Tyrosine aminotransferase, putative (Tc00.1047053510187.70), Trypanosoma cruzi [Q4E4E4]

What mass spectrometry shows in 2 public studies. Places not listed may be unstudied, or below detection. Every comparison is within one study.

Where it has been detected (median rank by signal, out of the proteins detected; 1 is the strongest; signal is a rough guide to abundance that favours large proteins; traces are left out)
- epimastigotes: rank 280 of 7500 (1 study)
- cultured cells: rank 370 of 1900 (1 study)
- trypomastigotes: rank 510 of 3400 (1 study)
- cultured cells: rank 410 of 1900 (1 study)